Rattus norvegicus Htra4, Serine protease HTR4

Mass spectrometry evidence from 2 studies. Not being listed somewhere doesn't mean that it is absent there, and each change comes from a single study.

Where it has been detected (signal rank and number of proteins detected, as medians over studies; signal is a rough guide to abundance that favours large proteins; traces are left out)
- lung — #1200 of 2700 (1 study)
- heart — #1300 of 1900 (2 studies, 1200 to 1400)
- spleen — #1600 of 2600 (1 study)

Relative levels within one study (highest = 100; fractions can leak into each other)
- liver 100, kidney 88, brain 81, testis 79, down to skeletal muscle 24

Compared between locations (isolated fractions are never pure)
- skeletal muscle vs heart — Rattus norvegicus — 2.3× lower (n=8, technical repeats)